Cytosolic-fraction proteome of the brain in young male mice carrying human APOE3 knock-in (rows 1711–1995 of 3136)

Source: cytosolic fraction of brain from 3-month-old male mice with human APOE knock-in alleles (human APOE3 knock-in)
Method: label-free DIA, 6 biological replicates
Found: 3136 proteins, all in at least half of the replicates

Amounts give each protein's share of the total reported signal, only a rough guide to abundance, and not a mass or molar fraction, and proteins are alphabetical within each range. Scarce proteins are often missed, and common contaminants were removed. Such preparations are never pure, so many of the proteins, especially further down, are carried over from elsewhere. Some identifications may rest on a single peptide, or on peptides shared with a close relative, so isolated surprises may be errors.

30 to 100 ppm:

| Gene | Accession | Protein name | Annotated in |
| --- | --- | --- | --- |
| Acaa1a | Q921H8 | 3-ketoacyl-CoA thiolase A, peroxisomal | peroxisome |
| Acad9 | Q8JZN5 | Complex I assembly factor ACAD9, mitochondrial | mitochondrion |
| Acan | Q61282 | Aggrecan core protein | secreted and extracellular space |
| Acap2 | Q6ZQK5 | Arf-GAP with coiled-coil, ANK repeat and PH domain-containing protein 2 | endosome membrane and cell membrane |
| Acbd6 | Q9D061 | Acyl-CoA-binding domain-containing protein 6 | cytoplasm and nucleus |
| Adrm1 | Q9JKV1 | Proteasomal ubiquitin receptor ADRM1 | cytoplasm and nucleus |
| Agfg1 | Q8K2K6 | Arf-GAP domain and FG repeat-containing protein 1 | nucleus and cytoplasmic vesicle |
| Agpat3 | Q9D517 | 1-acyl-sn-glycerol-3-phosphate acyltransferase gamma | endoplasmic reticulum and nucleus |
| Ak2 | Q9WTP6 | Adenylate kinase 2, mitochondrial | mitochondrion |
| Akt3 | Q9WUA6 | RAC-gamma serine/threonine-protein kinase | nucleus and cytoplasm |
| Aldh1a2 | Q62148 | Retinal dehydrogenase 2 | cytoplasm |
| Anxa7 | Q07076 | Annexin A7 |  |
| Apex1 | P28352 | DNA repair nuclease/redox regulator APEX1 | nucleus and nucleolus |
| Apip | Q9WVQ5 | Methylthioribulose-1-phosphate dehydratase | cytoplasm |
| Aplp1 | Q03157 | Amyloid beta precursor like protein 1 | cell membrane and cytoplasm |
| Apmap | Q9D7N9 | Adipocyte plasma membrane-associated protein | membrane |
| App | P12023 | Amyloid-beta precursor protein | cell membrane and membrane |
| Arf4 | P61750 | ADP-ribosylation factor 4 | Golgi and membrane |
| Arfgef2 | A2A5R2 | Brefeldin A-inhibited guanine nucleotide-exchange protein 2 | cytoplasm and membrane |
| Arfgef3 | Q3UGY8 | Brefeldin A-inhibited guanine nucleotide-exchange protein 3 | cytoplasmic vesicle and secretory vesicle |
| Arhgap35 | Q91YM2 | Rho GTPase-activating protein 35 | cytoplasm and cytoskeleton |
| Arhgef2 | Q60875 | Rho guanine nucleotide exchange factor 2 | cytoplasm and cytoskeleton |
| Arih1 | Q9Z1K5 | E3 ubiquitin-protein ligase ARIH1 | cytoplasm and nucleus |
| Arl8b | Q9CQW2 | ADP-ribosylation factor-like protein 8B | late endosome membrane and lysosome |
| Arpc1b | Q9WV32 | Actin-related protein 2/3 complex subunit 1B | cytoplasm and cytoskeleton |
| Aspscr1 | Q8VBT9 | Tether containing UBX domain for GLUT4 | endomembrane system and endoplasmic reticulum |
| Ate1 | Q9Z2A5 | Arginyl-tRNA--protein transferase 1 | nucleus and cytoplasm |
| Atg4b | Q8BGE6 | Cysteine protease ATG4B | cytoplasm and cytosol |
| Atg7 | Q9D906 | Ubiquitin-like modifier-activating enzyme ATG7 | cytoplasm and preautophagosomal structure |
| Atp1a4 | Q9WV27 | Sodium/potassium-transporting ATPase subunit alpha-4 | cell membrane |
| Atp4a | Q64436 | Potassium-transporting ATPase alpha chain 1 | apical cell membrane |
| Atp5po | Q9DB20 | ATP synthase peripheral stalk subunit OSCP, mitochondrial | mitochondrion |
| Atp6v1g2 | Q9WTT4 | V-type proton ATPase subunit G 2 | melanosome and cytoplasmic vesicle |
| Babam2 | Q8K3W0 | BRISC and BRCA1-A complex member 2 | cytoplasm and nucleus |
| Bax | Q07813 | Apoptosis regulator BAX | mitochondrion and cytoplasm |
| Bcas3 | Q8CCN5 | BCAS3 microtubule associated cell migration factor | nucleus and cytoplasm |
| Bltp3b | A2RSJ4 | Bridge-like lipid transfer protein family member 3B | cytoplasm and cytosol |
| Bola2 | Q8BGS2 | BolA-like protein 2 | cytoplasm and nucleus |
| Brsk1 | Q5RJI5 | Serine/threonine-protein kinase BRSK1 | cytoplasm and nucleus |
| C1qc | Q02105 | Complement C1q subcomponent subunit C | secreted and cell surface |
| Camk2d | Q6PHZ2 | Calcium/calmodulin-dependent protein kinase type II subunit delta | cell membrane and sarcolemma |
| Camkk1 | Q8VBY2 | Calcium/calmodulin-dependent protein kinase kinase 1 | cytoplasm and nucleus |
| Caskin1 | Q6P9K8 | Caskin-1 | cytoplasm |
| Cast | P51125 | Calpastatin |  |
| Cbr4 | Q91VT4 | 3-oxoacyl-[acyl-carrier-protein] reductase | mitochondrion |
| Ccdc88a | Q5SNZ0 | Girdin | cell membrane and cytoplasm |
| Ccsap | Q8QZT2 | Centriole, cilia and spindle-associated protein | cytoplasm and cytoskeleton |
| Cdk14 | O35495 | Cyclin-dependent kinase 14 | cell membrane and cytoplasm |
| Cep170 | Q6A065 | Centrosomal protein of 170 kDa | cytoplasm and cytoskeleton |
| Chm | Q9QXG2 | Rab proteins geranylgeranyltransferase component A 1 | cytoplasm and cytosol |
| Chmp7 | Q8R1T1 | Charged multivesicular body protein 7 | cytoplasm and nucleus |
| Chn1 | Q91V57 | N-chimaerin |  |
| Clns1a | Q61189 | Methylosome subunit pICln | cytoplasm and cytosol |
| Clpp | O88696 | ATP-dependent Clp protease proteolytic subunit, mitochondrial | mitochondrion |
| Cluh | Q5SW19 | Clustered mitochondria protein homolog | cytoplasm and cytoplasmic granule |
| Copg1 | Q9QZE5 | Coatomer subunit gamma-1 | cytoplasm and cytosol |
| Coq9 | Q8K1Z0 | Ubiquinone biosynthesis protein COQ9, mitochondrial | mitochondrion |
| Cpq | Q9WVJ3 | Carboxypeptidase Q | endoplasmic reticulum and Golgi |
| Csad | Q9DBE0 | Cysteine sulfinic acid decarboxylase |  |
| Csdc2 | Q91YQ3 | Cold shock domain-containing protein C2 | nucleus and cytoplasm |
| Ctps1 | P70698 | CTP synthase 1 | cytoplasm and cytosol |
| Ctsl | P06797 | Procathepsin L | lysosome and apical cell membrane |
| Cul4a | Q3TCH7 | Cullin-4A |  |
| Cyfip1 | Q7TMB8 | Cytoplasmic FMR1-interacting protein 1 | cytoplasm and perinuclear region |
| Dctn6 | Q9WUB4 | Dynactin subunit 6 | cytoplasm and cytoskeleton |
| Dcun1d1 | Q9QZ73 | DCN1-like protein 1 | nucleus and cytoplasm |
| Ddx19a | Q61655 | ATP-dependent RNA helicase DDX19A | cytoplasm and nucleus |
| Ddx39a | Q8VDW0 | ATP-dependent RNA helicase DDX39A | nucleus and cytoplasm |
| Dip2b | Q3UH60 | Disco-interacting protein 2 homolog B | cell projection and dendrite |
| Dis3l2 | Q8CI75 | DIS3-like exonuclease 2 | cytoplasm and p-body |
| Dlg4 | Q62108 | Disks large homolog 4 | cell membrane and postsynaptic density |
| Eci2 | Q9WUR2 | Enoyl-CoA delta isomerase 2 | mitochondrion and peroxisome |
| Eif1b | Q9CXU9 | Eukaryotic translation initiation factor 1b |  |
| Eif2a | Q8BJW6 | Eukaryotic translation initiation factor 2A |  |
| Eif2b4 | Q61749 | Translation initiation factor eIF2B subunit delta | cytoplasm and cytosol |
| Eif3j2 | Q66JS6 | Eukaryotic translation initiation factor 3 subunit J-B | cytoplasm |
| Eif3m | Q99JX4 | Eukaryotic translation initiation factor 3 subunit M | cytoplasm |
| Eif4g2 | Q62448 | Eukaryotic translation initiation factor 4 gamma 2 |  |
| Elavl3 | Q60900 | ELAV-like protein 3 |  |
| Elavl4 | Q61701 | ELAV-like protein 4 | cytoplasm and perikaryon |
| Elp3 | Q9CZX0 | Elongator complex protein 3 | cytoplasm and nucleus |
| Enah | Q03173 | Protein enabled homolog | cytoplasm and cytoskeleton |
| Epn2 | Q8CHU3 | Epsin-2 | cytoplasm |
| Ermn | Q5EBJ4 | Ermin | cytoplasm and cytoskeleton |
| Ero1a | Q8R180 | ERO1-like protein alpha | endoplasmic reticulum and Golgi |
| Erp44 | Q9D1Q6 | Endoplasmic reticulum resident protein 44 | endoplasmic reticulum |
| FAM120A | Q6A0A9 | Constitutive coactivator of PPAR-gamma-like protein 1 | cytoplasm and cell membrane |
| Fam169a | Q5XG69 | Soluble lamin-associated protein of 75 kDa | nucleus |
| Fam241b | Q9D882 | Protein FAM241B | membrane |
| Farsa | Q8C0C7 | Phenylalanine--tRNA ligase alpha subunit | cytoplasm |
| Fbxo7 | Q3U7U3 | F-box only protein 7 | cytoplasm and nucleus |
| Fcsk | Q7TMC8 | L-fucose kinase |  |
| Flad1 | Q8R123 | FAD synthase | cytoplasm |
| Fnbp1 | Q80TY0 | Formin-binding protein 1 | cytoplasm and cytoskeleton |
| Fsd1l | Q8BYN5 | FSD1-like protein |  |
| Gba2 | Q69ZF3 | Non-lysosomal glucosylceramidase | endoplasmic reticulum and Golgi |
| Gipc1 | Q9Z0G0 | PDZ domain-containing protein GIPC1 | cytoplasm and membrane |
| Gmds | Q8K0C9 | GDP-mannose 4,6 dehydratase |  |
| Gpcpd1 | Q8C0L9 | Glycerophosphocholine phosphodiesterase GPCPD1 | cytoplasm and cytosol |
| Gpx4 | O70325 | Phospholipid hydroperoxide glutathione peroxidase GPX4 | mitochondrion and cytoplasm |
| Gsdme | Q9Z2D3 | Gasdermin-E | cell membrane and cytoplasm |
| Gys1 | Q9Z1E4 | Glycogen [starch] synthase, muscle |  |
| Hacd3 | Q8K2C9 | Very-long-chain (3R)-3-hydroxyacyl-CoA dehydratase 3 | endoplasmic reticulum |
| Haghl | Q9DB32 | Hydroxyacylglutathione hydrolase-like protein |  |
| Hdac6 | Q9Z2V5 | Protein deacetylase HDAC6 | cytoplasm and cytoskeleton |
| Herc4 | Q6PAV2 | Probable E3 ubiquitin-protein ligase HERC4 | cytoplasm and cytosol |
| Hikeshi | Q9DD02 | Protein Hikeshi | cytoplasm and cytosol |
| Hlcs | Q920N2 | Biotin--protein ligase | cytoplasm and mitochondrion |
| Hmgcl | P38060 | Hydroxymethylglutaryl-CoA lyase, mitochondrial | mitochondrion and peroxisome |
| Hnrnpl | Q8R081 | Heterogeneous nuclear ribonucleoprotein L | nucleus and nucleoplasm |
| Homer1 | Q9Z2Y3 | Homer protein homolog 1 | cytoplasm and postsynaptic density |
| Hp1bp3 | Q3TEA8 | Heterochromatin protein 1-binding protein 3 | nucleus and chromosome |
| Hsd17b4 | P51660 | Peroxisomal multifunctional enzyme type 2 | peroxisome |
| Hspb1 | P14602 | Heat shock protein beta-1 | cytoplasm and nucleus |
| Ipcef1 | Q5DU31 | Interactor protein for cytohesin exchange factors 1 | cytoplasm and cell membrane |
| Ipo9 | Q91YE6 | Importin-9 | cytoplasm and nucleus |
| Isca2 | Q9DCB8 | Iron-sulfur cluster assembly 2 homolog, mitochondrial | mitochondrion |
| Itsn1 | Q9Z0R4 | Intersectin-1 | endomembrane system and synapse |
| Kcnab2 | P62482 | Voltage-gated potassium channel subunit beta-2 | cytoplasm and membrane |
| Kif3b | Q61771 | Kinesin-like protein KIF3B | cytoplasm and cytoskeleton |
| Kifap3 | P70188 | Kinesin-associated protein 3 |  |
| Kpna1 | Q60960 | Importin subunit alpha-5 | cytoplasm and nucleus |
| Kras | P32883 | GTPase KRas | cell membrane and endomembrane system |
| Kyat3 | Q71RI9 | Kynurenine--oxoglutarate transaminase 3 |  |
| Larp1 | Q6ZQ58 | La-related protein 1 | cytoplasm and cytoplasmic granule |
| Lnpk | Q7TQ95 | Endoplasmic reticulum junction formation protein lunapark | endoplasmic reticulum |
| Lrba | Q9ESE1 | Lipopolysaccharide-responsive and beige-like anchor protein | cell membrane and endoplasmic reticulum |
| Lrp1 | Q91ZX7 | Prolow-density lipoprotein receptor-related protein 1 | cell membrane and membrane |
| Lrpap1 | P55302 | Alpha-2-macroglobulin receptor-associated protein | rough endoplasmic reticulum lumen and endoplasmic reticulum |
| Lrpprc | Q6PB66 | Leucine-rich PPR motif-containing protein, mitochondrial | mitochondrion and nucleus |
| Lsm4 | Q9QXA5 | U6 snRNA-associated Sm-like protein LSm4 | nucleus |
| Lsm8 | Q6ZWM4 | U6 snRNA-associated Sm-like protein LSm8 | nucleus |
| Lyplal1 | Q3UFF7 | Lysophospholipase-like protein 1 | cytoplasm and cytosol |
| Lztfl1 | Q9JHQ5 | Leucine zipper transcription factor-like protein 1 | cytoplasm |
| Macf1 | Q9QXZ0 | Microtubule-actin cross-linking factor 1, isoforms 1/2/3/4 | cytoplasm and cytoskeleton |
| Manf | Q9CXI5 | Mesencephalic astrocyte-derived neurotrophic factor | secreted and endoplasmic reticulum |
| Map2k2 | Q63932 | Dual specificity mitogen-activated protein kinase kinase 2 | cytoplasm and membrane |
| Map7d2 | A2AG50 | MAP7 domain-containing protein 2 | cytoplasm and cytoskeleton |
| Mapk8ip3 | Q9ESN9 | C-Jun-amino-terminal kinase-interacting protein 3 | cytoplasm and Golgi |
| Mark3 | Q03141 | MAP/microtubule affinity-regulating kinase 3 | cell membrane and cell projection |
| Mccc1 | Q99MR8 | Methylcrotonoyl-CoA carboxylase subunit alpha, mitochondrial | mitochondrion |
| Mesd | Q9ERE7 | LRP chaperone MESD | endoplasmic reticulum |
| Metap2 | O08663 | Methionine aminopeptidase 2 | cytoplasm |
| Mindy2 | Q6PDI6 | Ubiquitin carboxyl-terminal hydrolase MINDY-2 |  |
| Mink1 | Q9JM52 | Misshapen-like kinase 1 | cytoplasm and postsynaptic density |
| Msi2 | Q920Q6 | RNA-binding protein Musashi homolog 2 | cytoplasm |
| Mtor | Q9JLN9 | Serine/threonine-protein kinase mTOR | lysosome and endoplasmic reticulum |
| Mvk | Q9R008 | Mevalonate kinase | cytoplasm and peroxisome |
| Naga | Q9QWR8 | Alpha-N-acetylgalactosaminidase | lysosome |
| Ncam2 | O35136 | Neural cell adhesion molecule 2 | cell membrane |
| Ncs1 | Q8BNY6 | Neuronal calcium sensor 1 | Golgi and postsynaptic density |
| Ndrg1 | Q62433 | Protein NDRG1 | cytoplasm and cytosol |
| Nfs1 | Q9Z1J3 | Cysteine desulfurase | mitochondrion |
| Npl | Q9DCJ9 | N-acetylneuraminate lyase | cytoplasm |
| Nploc4 | P60670 | Nuclear protein localization protein 4 homolog | cytoplasm and cytosol |
| Nptxr | Q99J85 | Neuronal pentraxin receptor | membrane |
| Nras | P08556 | GTPase NRas | cell membrane and Golgi |
| Nrbp1 | Q99J45 | Nuclear receptor-binding protein | cytoplasm and cell cortex |
| Nrdc | Q8BHG1 | Nardilysin | mitochondrion and cell projection |
| Nsmf | Q99NF2 | NMDA receptor synaptonuclear signaling and neuronal migration factor | nucleus and cytoplasm |
| Nt5c2 | Q3V1L4 | Cytosolic purine 5'-nucleotidase | cytoplasm and cytosol |
| Nt5c3a | Q9D020 | Cytosolic 5'-nucleotidase 3A | cytoplasm |
| Nudcd1 | Q6PIP5 | NudC domain-containing protein 1 | cytoplasm and nucleus |
| Nudt9 | Q8BVU5 | ADP-ribose pyrophosphatase, mitochondrial | mitochondrion |
| Ocrl | Q6NVF0 | Inositol polyphosphate 5-phosphatase OCRL | cytoplasmic vesicle and phagosome membrane |
| Osbpl2 | Q8BX94 | Oxysterol-binding protein-related protein 2 | cytoplasm and cytosol |
| Ostf1 | Q62422 | Osteoclast-stimulating factor 1 | cytoplasm |
| Paox | Q8C0L6 | Peroxisomal N(1)-acetyl-spermine/spermidine oxidase | peroxisome and cytoplasm |
| Pcna | P17918 | Proliferating cell nuclear antigen | nucleus |
| Pde12 | Q3TIU4 | 2',5'-phosphodiesterase 12 | mitochondrion |
| Pde4a | O89084 | 3',5'-cyclic-AMP phosphodiesterase 4A | cytoplasm and cytosol |
| Pdk3 | Q922H2 | [Pyruvate dehydrogenase (acetyl-transferring)] kinase isozyme 3, mitochondrial | mitochondrion |
| Pdxdc1 | Q99K01 | Pyridoxal-dependent decarboxylase domain-containing protein 1 |  |
| Pfkfb2 | P70265 | 6-phosphofructo-2-kinase/fructose-2,6-bisphosphatase 2 |  |
| Pgbd5 | D3YZI9 | PiggyBac transposable element-derived protein 5 | nucleus |
| Pick1 | Q62083 | PRKCA-binding protein | cytoplasm and perinuclear region |
| Pik3r4 | Q8VD65 | Phosphoinositide 3-kinase regulatory subunit 4 | late endosome and cytoplasmic vesicle |
| Pkig | O70139 | cAMP-dependent protein kinase inhibitor gamma |  |
| Plec | Q9QXS1 | Plectin | cytoplasm and cytoskeleton |
| Polr2h | Q923G2 | DNA-directed RNA polymerases I, II, and III subunit RPABC3 | nucleus and nucleolus |
| Ppie | Q9QZH3 | Peptidyl-prolyl cis-trans isomerase E | nucleus |
| Ppm1g | Q61074 | Protein phosphatase 1G | nucleus and membrane |
| Ppp1cc | P63087 | Serine/threonine-protein phosphatase PP1-gamma catalytic subunit | cytoplasm and nucleus |
| Prepl | Q8C167 | Prolyl endopeptidase-like | cytoplasm and cytosol |
| Prkar1a | Q9DBC7 | cAMP-dependent protein kinase type I-alpha regulatory subunit | cell membrane |
| Prkra | Q9WTX2 | Interferon-inducible double-stranded RNA-dependent protein kinase activator A | cytoplasm and perinuclear region |
| Prrc2a | Q7TSC1 | Protein PRRC2A | cytoplasm and nucleus |
| Prrt2 | E9PUL5 | Proline-rich transmembrane protein 2 | cell membrane and presynaptic cell membrane |
| Psap | Q61207 | Prosaposin | secreted and lysosome |
| Psme3 | P61290 | Proteasome activator complex subunit 3 | nucleus and cytoplasm |
| Pspc1 | Q8R326 | Paraspeckle component 1 | nucleus and nucleolus |
| Ptbp2 | Q91Z31 | Polypyrimidine tract-binding protein 2 | nucleus |
| Ptgr3 | Q8BGC4 | Prostaglandin reductase-3 | peroxisome |
| Q8C3W1 | Q8C3W1 | Uncharacterized protein C1orf198 homolog | cytoplasm |
| Rab11fip5 | Q8R361 | Rab11 family-interacting protein 5 | cytoplasm and recycling endosome membrane |
| Rab27b | Q99P58 | Ras-related protein Rab-27B | membrane and late endosome |
| Rab3gap1 | Q80UJ7 | Rab3 GTPase-activating protein catalytic subunit | cytoplasm and endoplasmic reticulum |
| Rab4a | P56371 | Ras-related protein Rab-4A | membrane and cytoplasm |
| Rabep1 | O35551 | Rab GTPase-binding effector protein 1 | cytoplasm and early endosome |
| Rabepk | Q8VCH5 | Rab9 effector protein with kelch motifs | cytoplasm and endosome membrane |
| Rabgef1 | Q9JM13 | Rab5 GDP/GTP exchange factor | cytoplasm and early endosome |
| Rap2b | P61226 | Ras-related protein Rap-2b | recycling endosome membrane |
| Rbm12 | Q8R4X3 | RNA-binding protein 12 | nucleus |
| Rbm14 | Q8C2Q3 | RNA-binding protein 14 | nucleus and nucleolus |
| Rbm3 | O89086 | RNA-binding protein 3 | nucleus and cytoplasm |
| Rbmxl1 | Q91VM5 | RNA binding motif protein, X-linked-like-1 | nucleus |
| Reep2 | Q8VCD6 | Receptor expression-enhancing protein 2 | membrane |
| Rgs7 | O54829 | Regulator of G-protein signaling 7 | cytoplasm and cytosol |
| Rhog | P84096 | Rho-related GTP-binding protein RhoG | cell membrane |
| Rin1 | Q921Q7 | Ras and Rab interactor 1 | cytoplasm and membrane |
| Rnf214 | Q8BFU3 | RING finger protein 214 |  |
| Rpl34 | Q9D1R9 | Large ribosomal subunit protein eL34 | cytoplasm and cytosol |
| Rpl35a | O55142 | Large ribosomal subunit protein eL33 | cytoplasm |
| Rpn1 | Q91YQ5 | Dolichyl-diphosphooligosaccharide--protein glycosyltransferase subunit 1 | endoplasmic reticulum |
| Rprd1b | Q9CSU0 | Regulation of nuclear pre-mRNA domain-containing protein 1B | nucleus |
| Rps27 | Q6ZWU9 | Small ribosomal subunit protein eS27 | cytoplasm and nucleus |
| Rptor | Q8K4Q0 | Regulatory-associated protein of mTOR | cytoplasm and lysosome |
| RtcA | Q9D7H3 | RNA 3'-terminal phosphate cyclase | nucleus and nucleoplasm |
| Ryr2 | E9Q401 | Ryanodine receptor 2 | sarcoplasmic reticulum membrane |
| S100a13 | P97352 | Protein S100-A13 | cytoplasm and secreted |
| Sarm1 | Q6PDS3 | NAD(+) hydrolase SARM1 | cytoplasm and cell projection |
| Scai | Q8C8N2 | Protein SCAI | membrane and nucleus |
| Scp2 | P32020 | Sterol carrier protein 2 | cytoplasm and peroxisome |
| Scyl2 | Q8CFE4 | SCY1-like protein 2 | cytoplasmic vesicle and clathrin-coated vesicle |
| Sephs1 | Q8BH69 | Selenide, water dikinase 1 | cell membrane and nucleus |
| Serbp1 | Q9CY58 | SERPINE1 mRNA-binding protein 1 | cytoplasm and nucleus |
| Serpinb1b | Q8VHP7 | Leukocyte elastase inhibitor B | cytoplasm |
| Serpinh1 | P19324 | Serpin H1 | endoplasmic reticulum |
| Sf3b2 | Q3UJB0 | Splicing factor 3B subunit 2 | nucleus |
| Slc17a6 | Q8BLE7 | Vesicular glutamate transporter 2 | cytoplasmic vesicle and secretory vesicle |
| Slc32a1 | O35633 | Vesicular inhibitory amino acid transporter | cytoplasmic vesicle membrane and presynapse |
| Slc8a2 | Q8K596 | Sodium/calcium exchanger 2 | cell membrane and basolateral cell membrane |
| Smyd5 | Q3TYX3 | Protein-lysine N-trimethyltransferase SMYD5 | cytoplasm |
| Snap29 | Q9ERB0 | Synaptosomal-associated protein 29 | cytoplasm and Golgi |
| Snd1 | Q78PY7 | Staphylococcal nuclease domain-containing protein 1 | cytoplasm and nucleus |
| Snf8 | Q9CZ28 | Vacuolar-sorting protein SNF8 | cytoplasm and endosome membrane |
| Snrpb | P27048 | Small nuclear ribonucleoprotein-associated protein B | cytoplasm and cytosol |
| Snrpd1 | P62315 | Small nuclear ribonucleoprotein Sm D1 | cytoplasm and cytosol |
| Snx16 | Q8C080 | Sorting nexin-16 | early endosome membrane and late endosome membrane |
| Snx17 | Q8BVL3 | Sorting nexin-17 | cytoplasm and early endosome |
| Srpk2 | O54781 | SRSF protein kinase 2 | cytoplasm and nucleus |
| Srsf5 | O35326 | Serine/arginine-rich splicing factor 5 | nucleus |
| Stk24 | Q99KH8 | Serine/threonine-protein kinase 24 | cytoplasm and nucleus |
| Stk38l | Q7TSE6 | Serine/threonine-protein kinase 38-like | cytoplasm and cytoskeleton |
| Stxbp6 | Q8R3T5 | Syntaxin-binding protein 6 | cytoplasm and membrane |
| Synrg | Q5SV85 | Synergin gamma | cytoplasm and cytosol |
| Tbcc | Q8VCN9 | Tubulin-specific chaperone C | cytoplasm |
| Tbcel | Q8C5W3 | Tubulin-specific chaperone cofactor E-like protein | cytoplasm and cytoskeleton |
| Tcp11l1 | Q8BTG3 | T-complex protein 11-like protein 1 |  |
| Tgm2 | P21981 | Protein-glutamine gamma-glutamyltransferase 2 | cytoplasm and cytosol |
| Thnsl1 | Q8BH55 | Threonine synthase-like 1 |  |
| Tiam2 | Q6ZPF3 | Rho guanine nucleotide exchange factor TIAM2 | cytoplasm and cell projection |
| Tmem263 | Q9DAM7 | Transmembrane protein 263 | membrane |
| Tmem33 | Q9CR67 | Transmembrane protein 33 | endoplasmic reticulum and melanosome |
| Tmod1 | P49813 | Tropomodulin-1 | cytoplasm and cytoskeleton |
| Tmx2 | Q9D710 | Thioredoxin-related transmembrane protein 2 | endoplasmic reticulum and mitochondrion |
| Tp53bp1 | P70399 | TP53-binding protein 1 | nucleus and chromosome |
| Tpd52l1 | O54818 | Tumor protein D53 |  |
| Tpr | F6ZDS4 | Nucleoprotein TPR | nucleus and nuclear pore complex |
| Tprg1l | Q9DBS2 | Tumor protein p63-regulated gene 1-like protein | cytoplasmic vesicle and secretory vesicle |
| Trappc12 | Q8K2L8 | Trafficking protein particle complex subunit 12 | endoplasmic reticulum and nucleus |
| Ttc39c | Q8VE09 | Tetratricopeptide repeat protein 39C |  |
| Ttl | P38585 | Tubulin--tyrosine ligase |  |
| Ttr | P07309 | Transthyretin | secreted |
| Txnrd2 | Q9JLT4 | Thioredoxin reductase 2, mitochondrial | mitochondrion |
| U2af2 | P26369 | Splicing factor U2AF 65 kDa subunit | nucleus |
| Ubap2l | Q80X50 | Ubiquitin-associated protein 2-like | nucleus and chromosome |
| Ube2d1 | P61080 | Ubiquitin-conjugating enzyme E2 D1 | cytoplasm |
| Ube2f | Q9CY34 | NEDD8-conjugating enzyme UBE2F |  |
| Ube2r2 | Q6ZWZ2 | Ubiquitin-conjugating enzyme E2 R2 |  |
| Ubqln4 | Q99NB8 | Ubiquilin-4 | nucleus and cytoplasm |
| Uckl1 | Q91YL3 | Uridine-cytidine kinase-like 1 | cytoplasm and nucleus |
| Uggt1 | Q6P5E4 | UDP-glucose:glycoprotein glucosyltransferase 1 | endoplasmic reticulum |
| Umps | P13439 | Uridine 5'-monophosphate synthase |  |
| Usp4 | P35123 | Ubiquitin carboxyl-terminal hydrolase 4 | cytoplasm and nucleus |
| Usp8 | Q80U87 | Ubiquitin carboxyl-terminal hydrolase 8 | cytoplasm and nucleus |
| Vdac2 | Q60930 | Non-selective voltage-gated ion channel VDAC2 | mitochondrion and membrane |
| Vps13a | Q5H8C4 | Intermembrane lipid transfer protein VPS13A | mitochondrion and endoplasmic reticulum |
| Vps25 | Q9CQ80 | Vacuolar protein-sorting-associated protein 25 | cytoplasm and endosome membrane |
| Vps45 | P97390 | Vacuolar protein sorting-associated protein 45 | Golgi and endosome membrane |
| Wdr45 | Q91VM3 | WD repeat domain phosphoinositide-interacting protein 4 | preautophagosomal structure and cytoplasm |
| Wdr48 | Q8BH57 | WD repeat-containing protein 48 | nucleus and cytoplasm |
| Xxylt1 | Q3U4G3 | Xyloside xylosyltransferase 1 | endoplasmic reticulum |
| Ybx1 | P62960 | Y-box-binding protein 1 | cytoplasm and nucleus |
| Zyx | Q62523 | Zyxin | cytoplasm and cytoskeleton |